Title: APZ42_012357, UDP-N-acetylhexosamine pyrophosphorylase 1-like protein, Daphnia magna

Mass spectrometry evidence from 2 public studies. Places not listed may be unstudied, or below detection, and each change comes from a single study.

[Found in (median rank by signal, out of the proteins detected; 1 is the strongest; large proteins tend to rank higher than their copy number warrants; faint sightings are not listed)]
* gut [rank 250 of 5000 (1 study)]
* whole body [rank 750 of 4400 (1 study)]
* whole organism [rank 900 of 2300 (1 study)]